# CUB domain-containing protein (AQN-1) in Sus scrofa

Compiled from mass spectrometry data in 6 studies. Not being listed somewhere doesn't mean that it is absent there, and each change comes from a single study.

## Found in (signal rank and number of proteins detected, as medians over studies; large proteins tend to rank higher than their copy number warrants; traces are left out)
- sperm [rank 70 of 1500 (2 studies, 6 to 130)]
- sperm [rank 120 of 1700 (1 study)]

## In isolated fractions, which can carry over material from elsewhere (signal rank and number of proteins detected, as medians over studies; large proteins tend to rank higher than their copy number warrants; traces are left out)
- seminal plasma, extracellular vesicles [rank 13 of 1700 (3 studies, 6 to 17)]